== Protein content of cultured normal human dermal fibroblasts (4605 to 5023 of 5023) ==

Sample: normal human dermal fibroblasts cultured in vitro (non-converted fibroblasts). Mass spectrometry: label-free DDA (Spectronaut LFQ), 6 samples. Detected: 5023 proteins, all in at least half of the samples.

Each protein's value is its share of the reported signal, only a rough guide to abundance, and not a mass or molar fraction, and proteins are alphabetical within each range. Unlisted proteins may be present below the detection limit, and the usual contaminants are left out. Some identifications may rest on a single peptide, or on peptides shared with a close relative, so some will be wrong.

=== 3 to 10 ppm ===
  ACVRL1, Activin receptor type-1-like
  ADNP, Activity-dependent neuroprotector homeobox protein
  AMFR, E3 ubiquitin-protein ligase AMFR
  ATPAF1, ATP synthase mitochondrial F1 complex assembly factor 1
  C15orf40, UPF0235 protein C15orf40
  C19orf12, Protein C19orf12
  CALHM2, Calcium homeostasis modulator protein 2
  CEP43, Centrosomal protein 43
  CMTR1, Cap-specific mRNA (nucleoside-2'-O-)-methyltransferase 1
  DAAM2, Disheveled-associated activator of morphogenesis 2
  DCP1A, mRNA-decapping enzyme 1A
  FZD1, Frizzled-1
  LXN, Latexin
  MTG1, Mitochondrial ribosome-associated GTPase 1
  NFKBIA, NF-kappa-B inhibitor alpha
  OCIAD2, OCIA domain-containing protein 2
  PANK1/PANK2/PANK3, Pantothenate kinase 1
  PFKFB3, 6-phosphofructo-2-kinase/fructose-2,6-bisphosphatase 3
  PIP4P2, Type 2 phosphatidylinositol 4,5-bisphosphate 4-phosphatase
  PPL, Periplakin
  PPP2R2D, Serine/threonine-protein phosphatase 2A 55 kDa regulatory subunit B delta isoform
  PTEN, Phosphatidylinositol 3,4,5-trisphosphate 3-phosphatase and dual-specificity protein phosphatase PTEN
  RANBP9, Ran-binding protein 9
  SLC16A6, Monocarboxylate transporter 7
  TANC1, Protein TANC1
  ZBTB20, Zinc finger and BTB domain-containing protein 20

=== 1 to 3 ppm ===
  AAAS, Aladin
  ACE, Angiotensin-converting enzyme
  ACOT11, Acyl-coenzyme A thioesterase 11
  ACSS3, Acyl-CoA synthetase short-chain family member 3, mitochondrial
  ADAM12, Disintegrin and metalloproteinase domain-containing protein 12
  ADAMTSL1, ADAMTS-like protein 1
  AFAP1, Actin filament-associated protein 1
  AGO3, Argonaute RISC catalytic component 3
  AGPAT5, 1-acyl-sn-glycerol-3-phosphate acyltransferase epsilon
  AHCTF1, Protein ELYS
  AIRIM, AFG2-interacting ribosome maturation factor
  ANKH, Mineralization regulator ANKH
  AP4M1, AP-4 complex subunit mu-1
  APBB2, Amyloid beta precursor protein binding family B member 2
  ARHGAP10, Rho GTPase-activating protein 10
  ARHGAP21, Rho GTPase-activating protein 21
  ARHGAP22, Rho GTPase-activating protein 22
  ARHGEF10L, Rho guanine nucleotide exchange factor 10-like protein
  ARHGEF6, Rho guanine nucleotide exchange factor 6
  ARMC8, Armadillo repeat-containing protein 8
  ATG9A, Autophagy-related protein 9A
  ATP13A3, Polyamine-transporting ATPase 13A3
  ATRX, Transcriptional regulator ATRX
  B3GALT6, Beta-1,3-galactosyltransferase 6
  BAK1, Bcl-2 homologous antagonist/killer
  BIN3, Bridging integrator 3
  BIRC6, Dual E2 ubiquitin-conjugating enzyme/E3 ubiquitin-protein ligase BIRC6
  BLTP3B, Bridge-like lipid transfer protein family member 3B
  BMERB1, bMERB domain-containing protein 1
  BORCS6, BLOC-1-related complex subunit 6
  BRAF, Serine/threonine-protein kinase B-raf
  C17orf75, Protein Njmu-R1
  C6orf89, Bombesin receptor-activated protein C6orf89
  CAMSAP1, Calmodulin-regulated spectrin-associated protein 1
  CCDC127, Coiled-coil domain-containing protein 127
  CCN1, CCN family member 1
  CCNK, Cyclin-K
  CDC123, Translation initiation factor eIF2 assembly protein
  CHM, Rab proteins geranylgeranyltransferase component A 1
  CLIC3, Chloride intracellular channel protein 3
  COA7, Cytochrome c oxidase assembly factor 7
  COBLL1, Cordon-bleu protein-like 1
  COG1, Conserved oligomeric Golgi complex subunit 1
  COG3, Conserved oligomeric Golgi complex subunit 3
  COQ6, Ubiquinone biosynthesis monooxygenase COQ6, mitochondrial
  CPM, Carboxypeptidase M
  CPNE2, Copine-2
  CPSF4, Cleavage and polyadenylation specificity factor subunit 4
  CROT, Peroxisomal carnitine O-octanoyltransferase
  CSTF2T, Cleavage stimulation factor subunit 2 tau variant
  CTSO, Cathepsin O
  DCAF8, DDB1- and CUL4-associated factor 8
  DCAKD, Dephospho-CoA kinase domain-containing protein
  DCTPP1, dCTP pyrophosphatase 1
  DDX41, Probable ATP-dependent RNA helicase DDX41
  DDX47, Probable ATP-dependent RNA helicase DDX47
  DDX50, ATP-dependent RNA helicase DDX50
  DHFR, Dihydrofolate reductase
  DIMT1, Dimethyladenosine transferase
  DMAC2, Distal membrane-arm assembly complex protein 2
  DNAJC21, DnaJ homolog subfamily C member 21
  DOK1, Docking protein 1
  DOP1B, Protein DOP1B
  ECHDC3, Enoyl-CoA hydratase domain-containing protein 3, mitochondrial
  EIF4E2, Eukaryotic translation initiation factor 4E family member 2
  ELP4, Elongator complex protein 4
  EPB41, Protein 4.1
  FAM107B, Protein FAM107B
  FAM120C, Constitutive coactivator of PPAR-gamma-like protein 2
  FARS2, Phenylalanine--tRNA ligase, mitochondrial
  FERRY3, Ferry endosomal RAB5 effector complex subunit 3
  FEZ2, Fasciculation and elongation protein zeta-2
  FGFR1, Fibroblast growth factor receptor 1
  FNBP1L, Formin-binding protein 1-like
  FOXRED1, FAD-dependent oxidoreductase domain-containing protein 1
  FYN, Tyrosine-protein kinase Fyn
  FZD6, Frizzled-6
  GALNT10, Polypeptide N-acetylgalactosaminyltransferase 10
  GALNT6, Polypeptide N-acetylgalactosaminyltransferase 6
  GATAD2A, Transcriptional repressor p66-alpha
  GATB, Glutamyl-tRNA(Gln) amidotransferase subunit B, mitochondrial
  GEMIN6, Gem-associated protein 6
  GFPT2, Glutamine--fructose-6-phosphate aminotransferase [isomerizing] 2
  GGA2, ADP-ribosylation factor-binding protein GGA2
  GHDC, GH3 domain-containing protein
  GLRX5, Glutaredoxin-related protein 5, mitochondrial
  GNA12, Guanine nucleotide-binding protein subunit alpha-12
  GORAB, RAB6-interacting golgin
  GPHN, Gephyrin
  GPR107, Protein GPR107
  GRAMD2B, GRAM domain-containing protein 2B
  GSK3A, Glycogen synthase kinase-3 alpha
  GULP1, PTB domain-containing engulfment adapter protein 1
  HAX1, HCLS1-associated protein X-1
  HDGFL3, Hepatoma-derived growth factor-related protein 3
  HEATR5A, HEAT repeat-containing protein 5A
  HPF1, Histone PARylation factor 1
  IFT172, Intraflagellar transport protein 172 homolog
  INIP, SOSS complex subunit C
  INPP5A, Inositol polyphosphate-5-phosphatase A
  INTS13, Integrator complex subunit 13
  IRF2BP1, Interferon regulatory factor 2-binding protein 1
  IRF3, Interferon regulatory factor 3
  ITPR2, Inositol 1,4,5-trisphosphate-gated calcium channel ITPR2
  JAM2, Junctional adhesion molecule B
  KDM1A, Lysine demethylase 1A
  KDM3B, Lysine-specific demethylase 3B
  KIAA0930, Uncharacterized protein KIAA0930
  KIDINS220, Kinase D interacting substrate 220
  LHFPL2, LHFPL tetraspan subfamily member 2 protein
  LMBRD2, G-protein coupled receptor-associated protein LMBRD2
  LPIN3, Phosphatidate phosphatase LPIN3
  LRCH1, Leucine-rich repeat and calponin homology domain-containing protein 1
  LRRN4CL, LRRN4 C-terminal-like protein
  LTV1, Protein LTV1 homolog
  MAN2C1, Alpha-mannosidase 2C1
  MAP7D3, MAP7 domain-containing protein 3
  MBD2, Methyl-CpG-binding domain protein 2
  MCUB, Calcium uniporter regulatory subunit MCUb, mitochondrial
  MET, Hepatocyte growth factor receptor
  METTL3, N(6)-adenosine-methyltransferase catalytic subunit METTL3
  MFF, Mitochondrial fission factor
  MIER1, Mesoderm induction early response protein 1
  MINDY2, Ubiquitin carboxyl-terminal hydrolase MINDY-2
  MLF2, Myeloid leukemia factor 2
  MRPL20, Large ribosomal subunit protein bL20m
  MRPL22, Large ribosomal subunit protein uL22m
  MRPL35, Large ribosomal subunit protein bL35m
  MRPS21, Small ribosomal subunit protein bS21m
  MSRB2, Methionine-R-sulfoxide reductase B2, mitochondrial
  MTA1, Metastasis associated 1
  MTIF2, Translation initiation factor IF-2, mitochondrial
  MTIF3, Translation initiation factor IF-3, mitochondrial
  MTMR12, Myotubularin-related protein 12
  MYO10, Unconventional myosin-X
  N4BP1, NEDD4-binding protein 1
  NADK2, NAD kinase 2, mitochondrial
  NCBP3, Nuclear cap-binding protein subunit 3
  NCOR2, Nuclear receptor corepressor 2
  NDUFAF1, Complex I intermediate-associated protein 30, mitochondrial
  NDUFAF5, Arginine-hydroxylase NDUFAF5, mitochondrial
  NME6, Nucleoside diphosphate kinase 6
  NOL10, Nucleolar protein 10
  NOL11, Nucleolar protein 11
  NOL7, U3 small nucleolar RNA-associated protein NOL7
  NOL9, Polynucleotide 5'-hydroxyl-kinase NOL9
  NOMO1, BOS complex subunit NOMO1
  NPR2, Atrial natriuretic peptide receptor 2
  NRP2, Neuropilin-2
  NSMAF, Protein FAN
  NUBP2, Cytosolic Fe-S cluster assembly factor NUBP2
  OAS3, 2'-5'-oligoadenylate synthase 3
  OSBPL2, Oxysterol-binding protein-related protein 2
  OTUD4, OTU domain-containing protein 4
  PACS2, Phosphofurin acidic cluster sorting protein 2
  PARL, Presenilin-associated rhomboid-like protein, mitochondrial
  PARP9, Protein mono-ADP-ribosyltransferase PARP9
  PCCB, Propionyl-CoA carboxylase beta chain, mitochondrial
  PDZD11, PDZ domain-containing protein 11
  PHAX, Phosphorylated adapter RNA export protein
  PI4K2B, Phosphatidylinositol 4-kinase type 2-beta
  PIKFYVE, 1-phosphatidylinositol 3-phosphate 5-kinase
  PISD, Phosphatidylserine decarboxylase proenzyme, mitochondrial
  PITPNM1, Membrane-associated phosphatidylinositol transfer protein 1
  PLEKHA3, Pleckstrin homology domain-containing family A member 3
  PODN, Podocan
  POLR2M, DNA-directed RNA polymerase II subunit GRINL1A, isoforms 4/5
  POMT1, Protein O-mannosyl-transferase 1
  POP4, Ribonuclease P protein subunit p29
  PPAN, Suppressor of SWI4 1 homolog
  PPIG, Peptidyl-prolyl cis-trans isomerase G
  PPP1R10, Serine/threonine-protein phosphatase 1 regulatory subunit 10
  PPP1R13L, RelA-associated inhibitor
  PPP2R1B, Serine/threonine-protein phosphatase 2A 65 kDa regulatory subunit A beta isoform
  PPP4R3A, Serine/threonine-protein phosphatase 4 regulatory subunit 3A
  PQBP1, Polyglutamine-binding protein 1
  PRKAR2B, cAMP-dependent protein kinase type II-beta regulatory subunit
  PRKD2, Serine/threonine-protein kinase D2
  PROS1, Vitamin K-dependent protein S
  PRPF38B, Pre-mRNA-splicing factor 38B
  PTER, N-acetyltaurine hydrolase
  PTPRA, Receptor-type tyrosine-protein phosphatase alpha
  RABL2A/RABL2B, Rab-like protein 2A
  RANBP6, Ran-binding protein 6
  RBBP6, E3 ubiquitin-protein ligase RBBP6
  RBM24/RBM38, RNA-binding protein 24
  RBMS2, RNA-binding motif, single-stranded-interacting protein 2
  RBMXL1, RBMX like 1
  RBPJ, Recombining binding protein suppressor of hairless
  RGCC, Regulator of cell cycle RGCC
  RGN, Regucalcin
  RING1, E3 ubiquitin-protein ligase RING1
  RNASEL, 2-5A-dependent ribonuclease
  RNF181, E3 ubiquitin-protein ligase RNF181
  RNF20, E3 ubiquitin-protein ligase BRE1A
  ROBO1, Roundabout homolog 1
  RPP30, Ribonuclease P protein subunit p30
  RPP40, Ribonuclease P protein subunit p40
  RSF1, Remodeling and spacing factor 1
  RTN2, Reticulon-2
  RTN4IP1, NAD(P)H oxidoreductase RTN4IP1, mitochondrial
  RUNX1, Runt-related transcription factor 1
  SARAF, Store-operated calcium entry-associated regulatory factor
  SCARA3, Scavenger receptor class A member 3
  SECTM1, Secreted and transmembrane protein 1
  SELENOH, Selenoprotein H
  SELENOK, Selenoprotein K
  SELENON, Selenoprotein N
  SENP8, Sentrin-specific protease 8
  SERPING1, Plasma protease C1 inhibitor
  SGPL1, Sphingosine-1-phosphate lyase 1
  SH3PXD2A, SH3 and PX domain-containing protein 2A
  SIRT3, NAD-dependent protein deacetylase sirtuin-3, mitochondrial
  SIRT5, NAD-dependent protein deacylase sirtuin-5, mitochondrial
  SLC1A4, Neutral amino acid transporter A
  SLC20A1, Sodium-dependent phosphate transporter 1
  SLC25A32, Solute carrier family 25 member 32
  SLC41A3, Solute carrier family 41 member 3
  SMAD2, Mothers against decapentaplegic homolog 2
  SMG1, Serine/threonine-protein kinase SMG1
  SMIM20, Small integral membrane protein 20
  SMNDC1, Survival of motor neuron-related-splicing factor 30
  SNX29, Sorting nexin-29
  SOD3, Extracellular superoxide dismutase [Cu-Zn]
  STARD10, START domain-containing protein 10
  STARD3, StAR-related lipid transfer protein 3
  STC1, Stanniocalcin-1
  SUGP2, SURP and G-patch domain-containing protein 2
  SYNRG, Synergin gamma
  TAB2, TGF-beta-activated kinase 1 and MAP3K7-binding protein 2
  TAMM41, Phosphatidate cytidylyltransferase, mitochondrial
  TAOK2, Serine/threonine-protein kinase TAO2
  TAPBPL, Tapasin-related protein
  TCAF1, TRPM8 channel-associated factor 1
  TCEAL9, Transcription elongation factor A protein-like 9
  TERF2IP, Telomeric repeat-binding factor 2-interacting protein 1
  TFB2M, Dimethyladenosine transferase 2, mitochondrial
  TIA1, Cytotoxic granule associated RNA binding protein TIA1
  TK2, Thymidine kinase 2, mitochondrial
  TMEM120A, Transmembrane protein 120A
  TMEM161A, Transmembrane protein 161A
  TMEM200A, Transmembrane protein 200A
  TMEM70, Transmembrane protein 70, mitochondrial
  TMEM9B, Transmembrane protein 9B
  TNFRSF1A, Tumor necrosis factor receptor superfamily member 1A
  TOP2A, DNA topoisomerase 2-alpha
  TP53BP2, Apoptosis-stimulating of p53 protein 2
  TRAFD1, TRAF-type zinc finger domain-containing protein 1
  TRAM1, Translocating chain-associated membrane protein 1
  TRAPPC9, Trafficking protein particle complex subunit 9
  TRMT1, tRNA (guanine(26)-N(2))-dimethyltransferase
  TRMT6, tRNA (adenine(58)-N(1))-methyltransferase non-catalytic subunit TRM6
  TSPAN9, Tetraspanin-9
  TTC17, Tetratricopeptide repeat protein 17
  TTC27, Tetratricopeptide repeat protein 27
  TTC4, Tetratricopeptide repeat protein 4
  TUT7, Terminal uridylyltransferase 7
  UBAP2, Ubiquitin-associated protein 2
  UBE2F, NEDD8-conjugating enzyme UBE2F
  UBE2J1, Ubiquitin-conjugating enzyme E2 J1
  UBR5, E3 ubiquitin-protein ligase UBR5
  UBTD2, Ubiquitin domain-containing protein 2
  UNC119B, Protein unc-119 homolog B
  UQCC2, Ubiquinol-cytochrome c reductase complex assembly factor 2
  USP25, Ubiquitin carboxyl-terminal hydrolase 25
  UTP18, U3 small nucleolar RNA-associated protein 18 homolog
  UTP20, Small subunit processome component 20 homolog
  UTP3, Something about silencing protein 10
  UTP4, U3 small nucleolar RNA-associated protein 4 homolog
  WASF3, Actin-binding protein WASF3
  WLS, Protein wntless homolog
  WWC2, Protein WWC2
  XPO4, Exportin-4
  YTHDF1, YTH domain-containing family protein 1
  ZNF598, E3 ubiquitin-protein ligase ZNF598

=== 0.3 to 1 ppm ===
  ACAD8, Isobutyryl-CoA dehydrogenase, mitochondrial
  ADPRH, ADP-ribosylhydrolase ARH1
  AFG2B, ATPase family gene 2 protein homolog B
  ALS2, Alsin Rho guanine nucleotide exchange factor ALS2
  ANKRD44, Serine/threonine-protein phosphatase 6 regulatory ankyrin repeat subunit B
  AP5Z1, AP-5 complex subunit zeta-1
  APOBEC3C, DNA dC->dU-editing enzyme APOBEC-3C
  ARID1A, AT-rich interactive domain-containing protein 1A
  ATF2/ATF7, Cyclic AMP-dependent transcription factor ATF-2
  ATG13, Autophagy-related protein 13
  ATG2B, Autophagy-related protein 2 homolog B
  ATP8B2, Phospholipid-transporting ATPase ID
  AZI2, 5-azacytidine-induced protein 2
  BAG4, BAG family molecular chaperone regulator 4
  BMS1, Ribosome biogenesis protein BMS1 homolog
  BRAP, BRCA1-associated protein
  C11orf98, Uncharacterized protein C11orf98
  C1orf174, UPF0688 protein C1orf174
  CALHM5, Calcium homeostasis modulator protein 5
  CBS, Cystathionine beta-synthase
  CDK17, Cyclin-dependent kinase 17
  CDR2, Cerebellar degeneration-related protein 2
  CEP170B, Centrosomal protein of 170 kDa protein B
  CEPT1, Choline/ethanolaminephosphotransferase 1
  CHMP5, Charged multivesicular body protein 5
  CIC, Protein capicua homolog
  CIT, Citron Rho-interacting kinase
  CLSTN1, Calsyntenin-1
  CMAS, N-acylneuraminate cytidylyltransferase
  CPT1C, Palmitoyl thioesterase CPT1C
  CTSF, Cathepsin F
  CUEDC2, CUE domain-containing protein 2
  DHODH, Dihydroorotate dehydrogenase (quinone), mitochondrial
  DYNC1I1, Cytoplasmic dynein 1 intermediate chain 1
  ELP2, Elongator complex protein 2
  EVI2B, Protein EVI2B
  EXOSC6, Exosome complex component MTR3
  FARP2, FERM, ARHGEF and pleckstrin domain-containing protein 2
  FBXO3, F-box only protein 3
  FBXW5, F-box/WD repeat-containing protein 5
  FGGY, FGGY carbohydrate kinase domain-containing protein
  FZD7, Frizzled-7
  GALNT4, Polypeptide N-acetylgalactosaminyltransferase 4
  GFM2, Ribosome-releasing factor 2, mitochondrial
  GMPR, GMP reductase 1
  GPATCH8, G patch domain-containing protein 8
  GPC6, Glypican-6
  GPKOW, G-patch domain and KOW motifs-containing protein
  GPR137B, Integral membrane protein GPR137B
  GPRC5B, G-protein coupled receptor family C group 5 member B
  GSPT2, Eukaryotic peptide chain release factor GTP-binding subunit ERF3B
  GSTCD, Glutathione S-transferase C-terminal domain-containing protein
  GSTM1, Glutathione S-transferase Mu 1
  HKDC1, Hexokinase HKDC1
  IFT46, Intraflagellar transport protein 46 homolog
  IGFBP5, Insulin-like growth factor-binding protein 5
  KCNK2, Potassium channel subfamily K member 2
  KCNMA1, Calcium-activated potassium channel subunit alpha-1
  KIAA0513, Uncharacterized protein KIAA0513
  LAGE3, EKC/KEOPS complex subunit LAGE3
  MAPK8IP3, C-Jun-amino-terminal kinase-interacting protein 3
  MCAT, Malonyl-CoA-acyl carrier protein transacylase, mitochondrial
  MIB2, E3 ubiquitin-protein ligase MIB2
  MIEF1, Mitochondrial ribosome and complex I assembly factor AltMIEF1
  MRGPRF, Mas-related G-protein coupled receptor member F
  MRM3, rRNA methyltransferase 3, mitochondrial
  NATD1, Protein NATD1
  NELFA, Negative elongation factor A
  NSRP1, Nuclear speckle splicing regulatory protein 1
  PAG1, Phosphoprotein associated with glycosphingolipid-enriched microdomains 1
  PAK1IP1, p21-activated protein kinase-interacting protein 1
  PANX1, Pannexin-1
  PBRM1, Protein polybromo-1
  PCDHGA4, Protocadherin gamma-A4
  PCDHGA5, Protocadherin gamma-A5
  PDXP, Chronophin
  PHACTR2, Phosphatase and actin regulator 2
  PRMT3, Protein arginine N-methyltransferase 3
  PRORP, Mitochondrial ribonuclease P catalytic subunit
  PRRC2B, Protein PRRC2B
  RAB11FIP2, Rab11 family-interacting protein 2
  RAB33B, Ras-related protein Rab-33B
  RAPGEF1, Rap guanine nucleotide exchange factor 1
  RAPGEF6, Rap guanine nucleotide exchange factor 6
  RBM6, RNA-binding protein 6
  SERPINB9, Serpin B9
  SLC22A23, Solute carrier family 22 member 23
  SLC7A6OS, Probable RNA polymerase II nuclear localization protein SLC7A6OS
  SNUPN, Snurportin-1
  SOWAHC, Ankyrin repeat domain-containing protein SOWAHC
  STC2, Stanniocalcin-2
  TACC2, Transforming acidic coiled-coil-containing protein 2
  TAPT1, Transmembrane anterior posterior transformation protein 1 homolog
  TENM2, Teneurin-2
  THEM6, Protein THEM6
  THG1L, Probable tRNA(His) guanylyltransferase
  TNIP1, TNFAIP3-interacting protein 1
  TOM1L1, TOM1-like protein 1
  TRAF3, TNF receptor-associated factor 3
  TRMT5, tRNA (guanine(37)-N(1))-methyltransferase
  UBR7, Putative E3 ubiquitin-protein ligase UBR7
  USP19, Ubiquitin carboxyl-terminal hydrolase 19
  WDFY3, WD repeat and FYVE domain-containing protein 3
  WDR45, WD repeat domain 45
  WDR70, WD repeat-containing protein 70
  WIPF2, WAS/WASL-interacting protein family member 2
  WWP2, NEDD4-like E3 ubiquitin-protein ligase WWP2
  XRCC1, DNA repair protein XRCC1
  YIPF6, Protein YIPF6
  ZNF148, Zinc finger protein 148
  ZNG1F/ZNG1C/ZNG1E, Zinc-regulated GTPase metalloprotein activator 1F

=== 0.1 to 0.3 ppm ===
  CBLB, E3 ubiquitin-protein ligase CBL-B
  CRBN, Protein cereblon
  INTS1, Integrator complex subunit 1
  RSRC2, Arginine/serine-rich coiled-coil protein 2
  TSPYL5, Testis-specific Y-encoded-like protein 5
  ZC3HC1, Zinc finger C3HC-type protein 1

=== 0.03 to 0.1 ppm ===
  CROCC, Rootletin